Pseudomonas aeruginosa PA3330 (Probable short chain dehydrogenase) [Q9HYR5]

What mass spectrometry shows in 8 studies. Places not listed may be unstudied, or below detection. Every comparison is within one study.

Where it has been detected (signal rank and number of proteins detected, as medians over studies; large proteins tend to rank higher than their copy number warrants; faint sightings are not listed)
  cultured cells  #860 of 3300 (7 studies, 420 to 1800)
  cultured cells (Pseudomonas aeruginosa with Pseudomonas phage phiKZ)  #2300 of 3300 (1 study)

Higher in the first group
  aztreonam (4 h) vs untreated 4 h control, in Pseudomonas aeruginosa clinical isolate LESB58 grown in cation-adjusted Mueller-Hinton broth: 1.7× (n=4)
  piperacillin (4 h) vs untreated 4 h control, in Pseudomonas aeruginosa clinical isolate LESB58 grown in cation-adjusted Mueller-Hinton broth: 2× (n=4)

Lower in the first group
  oxaborole-resistant mutant 5 vs wild type, in Pseudomonas aeruginosa cultured in LB medium to early stationary phase: 1.7× (n=4)
  oxaborole-resistant mutant 7 vs wild type, in Pseudomonas aeruginosa cultured in LB medium to early stationary phase: 1.6× (n=4)
  oxaborole-resistant mutant 10 vs wild type, in Pseudomonas aeruginosa cultured in LB medium to early stationary phase: 2.2× (n=4)
  oxaborole-resistant mutant 11 vs wild type, in Pseudomonas aeruginosa cultured in LB medium to early stationary phase: 3.5× (n=4)

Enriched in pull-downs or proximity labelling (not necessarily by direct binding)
  heme probe IW02 vs DMSO, in probe-labelled, biotin-enriched proteins from Pseudomonas aeruginosa PAO1 cells: 2.3× (n=4)